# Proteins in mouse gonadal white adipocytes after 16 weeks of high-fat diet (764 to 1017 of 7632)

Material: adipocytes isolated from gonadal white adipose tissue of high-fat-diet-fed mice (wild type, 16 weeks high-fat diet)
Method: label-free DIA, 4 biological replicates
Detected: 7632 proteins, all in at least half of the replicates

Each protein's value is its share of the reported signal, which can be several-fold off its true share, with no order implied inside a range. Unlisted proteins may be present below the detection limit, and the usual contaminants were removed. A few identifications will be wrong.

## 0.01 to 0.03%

| symbol | accession |
| --- | --- |
| Abhd16a | Q9Z1Q2 |
| Abracl | Q4KML4 |
| Acaa1b | Q8VCH0 |
| Acad11 | Q80XL6 |
| Acly | Q91V92 |
| Aco1 | P28271 |
| Acp1 | Q9D358 |
| Actr1a | P61164 |
| Adam10 | O35598 |
| Adhfe1 | Q8R0N6 |
| Adpgk | Q8VDL4 |
| Aifm2 | Q8BUE4 |
| Alg5 | Q9DB25 |
| Alox5ap | P30355 |
| Ap1b1 | O35643 |
| Apoo | Q9DCZ4 |
| Arhgap25 | Q8BYW1 |
| Asah1 | Q9WV54 |
| Atic | Q9CWJ9 |
| Atp1a2 | Q6PIE5 |
| Atp2b1 | G5E829 |
| Atp6v1c1 | Q9Z1G3 |
| Atp6v1f | Q9D1K2 |
| Atp6v1h | Q8BVE3 |
| Cald1 | Q8VCQ8 |
| Cand1 | Q6ZQ38 |
| Cast | P51125 |
| Cbr1 | P48758 |
| Cct5 | P80316 |
| Cct6a | P80317 |
| Cct7 | P80313 |
| Cd63 | P41731 |
| Cept1 | Q8BGS7 |
| Chchd3 | Q9CRB9 |
| Cltb | Q6IRU5 |
| Col6a5 | A6H584 |
| Copb1 | Q9JIF7 |
| Copb2 | O55029 |
| Cops7a | Q9CZ04 |
| Cox6a1 | P43024 |
| Cpne3 | Q8BT60 |
| Crat | P47934 |
| Creld1 | Q91XD7 |
| Crip2 | Q9DCT8 |
| Csk | P41241 |
| Ctsc | P97821 |
| Cyrib | Q921M7 |
| Dad1 | P61804 |
| Daglb | Q91WC9 |
| Dars1 | Q922B2 |
| Dctn2 | Q99KJ8 |
| Ddb1 | Q3U1J4 |
| Ddost | O54734 |
| Dhdh | Q9DBB8 |
| Dhrs4 | Q99LB2 |
| Dhx9 | O70133 |
| Dpm1 | O70152 |
| Dpt | Q9QZZ6 |
| Dst | Q91ZU6 |
| Dusp3 | Q9D7X3 |
| Dynlrb1 | P62627 |
| Eci2 | Q9WUR2 |
| Eif2s1 | Q6ZWX6 |
| Eif2s2 | Q99L45 |
| Eif2s3x | Q9Z0N1 |
| Eif3c | Q8R1B4 |
| Eif3h | Q91WK2 |
| Eif3k | Q9DBZ5 |
| Eif4h | Q9WUK2 |
| Enpep | P16406 |
| Eprs1 | Q8CGC7 |
| Ergic1 | Q9DC16 |
| Ewsr1 | Q61545 |
| Fads3 | Q9JJE7 |
| Fbl | P35550 |
| Fcer1g | P20491 |
| Flot2 | Q60634 |
| Fmo1 | P50285 |
| Gatd3 | Q9D172 |
| Gbf1 | Q6DFZ1 |
| Gcsh | Q91WK5 |
| Glb1 | P23780 |
| Glrx | Q9QUH0 |
| Glrx3 | Q9CQM9 |
| Gmfb | Q9CQI3 |
| Gnai3 | Q9DC51 |
| Gng5 | Q80SZ7 |
| Gnpda1 | O88958 |
| Gorasp2 | Q99JX3 |
| Grb2 | Q60631 |
| Gstk1 | Q9DCM2 |
| Hacd2 | Q9D3B1 |
| Hcls1 | P49710 |
| Hdgf | P51859 |
| Hint2 | Q9D0S9 |
| Hnrnpl | Q8R081 |
| Hnrnpm | Q9D0E1 |
| Hp1bp3 | Q3TEA8 |
| Hpcal1 | P62748 |
| Hspa12b | Q9CZJ2 |
| Hspa4 | Q61316 |
| Ifi30 | Q9ESY9 |
| Ilk | O55222 |
| Isoc2a | P85094 |
| Itgam | P05555 |
| Itm2b | O89051 |
| Kpna4 | O35343 |
| Kpnb1 | P70168 |
| Lama4 | P97927 |
| Lamtor5 | Q9D1L9 |
| Lap3 | Q9CPY7 |
| Letm1 | Q9Z2I0 |
| Lims1 | Q99JW4 |
| Lpl | P11152 |
| Lrp1 | Q91ZX7 |
| Lsm3 | P62311 |
| Lta4h | P24527 |
| M6pr | P24668 |
| Magoh | P61327 |
| Manf | Q9CXI5 |
| Maob | Q8BW75 |
| Mapk3 | Q63844 |
| Mapre1 | Q61166 |
| Mccc2 | Q3ULD5 |
| Mecr | Q9DCS3 |
| Mgst3 | Q9CPU4 |
| Mrpl12 | Q9DB15 |
| Msra | Q9D6Y7 |
| Mtatp8 | P03930 |
| Mtch2 | Q791V5 |
| Myl12a | Q6ZWQ9 |
| Myo1g | Q5SUA5 |
| Myof | Q69ZN7 |
| Nap1l4 | Q78ZA7 |
| Ndufa10 | Q99LC3 |
| Ndufa13 | Q9ERS2 |
| Ndufa2 | Q9CQ75 |
| Ndufb10 | Q9DCS9 |
| Ndufb5 | Q9CQH3 |
| Ndufb6 | Q3UIU2 |
| Ndufc2 | Q9CQ54 |
| Ndufs4 | Q9CXZ1 |
| Ndufs7 | Q9DC70 |
| Ndufs8 | Q8K3J1 |
| Ndufv1 | Q91YT0 |
| Ndufv2 | Q9D6J6 |
| Nipsnap2 | O55126 |
| Nmt2 | O70311 |
| Nucb1 | Q02819 |
| Oat | P29758 |
| Osbpl8 | B9EJ86 |
| Pa2g4 | P50580 |
| Pafah1b2 | Q61206 |
| Pak2 | Q8CIN4 |
| Pcna | P17918 |
| Pea15 | Q62048 |
| Pepd | Q11136 |
| Pgm1 | Q9D0F9 |
| Pi4ka | E9Q3L2 |
| Plgrkt | Q9D3P8 |
| Pls3 | Q99K51 |
| Pltp | P55065 |
| Plxna1 | P70206 |
| Pon2 | Q62086 |
| Ppic | P30412 |
| Ppp1ca | P62137 |
| Preb | Q9WUQ2 |
| Prkacb | P68181 |
| Psat1 | Q99K85 |
| Psma2 | P49722 |
| Psma5 | Q9Z2U1 |
| Psmb1 | O09061 |
| Psmb2 | Q9R1P3 |
| Psmb6 | Q60692 |
| Psmb7 | P70195 |
| Psmc1 | P62192 |
| Psmd4 | O35226 |
| Psmd7 | P26516 |
| Psmf1 | Q8BHL8 |
| Ptprc | P06800 |
| Qdpr | Q8BVI4 |
| Rab3d | P35276 |
| Rab5a | Q9CQD1 |
| Rad23b | P54728 |
| Rala | P63321 |
| Ranbp1 | P34022 |
| Rbm3 | O89086 |
| Rhoc | Q62159 |
| Rnpep | Q8VCT3 |
| Rpl21 | O09167 |
| Rpl30 | P62889 |
| Rpl34 | Q9D1R9 |
| Rpl38 | Q9JJI8 |
| Rpl39 | P62892 |
| Rps23 | P62267 |
| Rps7 | P62082 |
| Rrbp1 | Q99PL5 |
| S100a13 | P97352 |
| Samm50 | Q8BGH2 |
| Sar1a | P36536 |
| Sar1b | Q9CQC9 |
| Sars1 | P26638 |
| Scarb2 | O35114 |
| Scpep1 | Q920A5 |
| Sdsl | Q8R238 |
| Sec23ip | Q6NZC7 |
| Sec61a1 | P61620 |
| Selenbp1 | P17563 |
| Septin2 | P42208 |
| Serpinb9 | O08797 |
| Set | Q9EQU5 |
| Sfxn1 | Q99JR1 |
| Sfxn3 | Q91V61 |
| Sgcb | P82349 |
| Siglec1 | Q62230 |
| Sirpa | P97797 |
| Slain2 | Q8CI08 |
| Slc16a1 | P53986 |
| Slc25a24 | Q8BMD8 |
| Snd1 | Q78PY7 |
| Snx5 | Q9D8U8 |
| Srm | Q64674 |
| Srsf1 | Q6PDM2 |
| Srsf3 | P84104 |
| Srsf7 | Q8BL97 |
| Stip1 | Q60864 |
| Stt3b | Q3TDQ1 |
| Stx12 | Q9ER00 |
| Surf4 | Q64310 |
| Tapbp | Q9R233 |
| Tardbp | Q921F2 |
| Tbca | P48428 |
| Tcp1 | P11983 |
| Timm8a1 | Q9WVA2 |
| Tmbim6 | Q9D2C7 |
| Tmod3 | Q9JHJ0 |
| Tmpo | Q61033 |
| Tollip | Q9QZ06 |
| Tomm20 | Q9DCC8 |
| Tpd52l2 | Q9CYZ2 |
| Tsc22d2 | E9Q7M2 |
| Tubb3 | Q9ERD7 |
| Txndc17 | Q9CQM5 |
| Txnl1 | Q8CDN6 |
| Txnrd1 | Q9JMH6 |
| Ube2k | P61087 |
| Ubxn1 | Q922Y1 |
| Ufm1 | P61961 |
| Uggt1 | Q6P5E4 |
| Usp14 | Q9JMA1 |
| Utrn | E9Q6R7 |
| Vps29 | Q9QZ88 |
| Wdr77 | Q99J09 |
| Wfs1 | P56695 |